**X-ray repair cross-complementing protein 5 (xrcc5.L) in Xenopus laevis**

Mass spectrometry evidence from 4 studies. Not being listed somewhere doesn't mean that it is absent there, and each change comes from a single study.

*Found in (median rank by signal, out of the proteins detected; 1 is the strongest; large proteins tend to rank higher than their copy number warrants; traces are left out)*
oocytes	rank 2000 of 5100 (1 study)

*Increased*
UV-C irradiated DNA vs untreated DNA — sperm chromatin re-isolated from Xenopus laevis egg extract — 5.5× (n=4)
UV-C (2000 J/m2) treated vs untreated sperm chromatin, both in mock-depleted extract — chromatin-bound proteins from sperm chromatin incubated in Xenopus laevis egg extract — 2.6× (n=4)

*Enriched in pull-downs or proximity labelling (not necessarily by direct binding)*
DNA beads vs control — DNA-bead pull-downs from Xenopus laevis egg extract — 220× (n=4)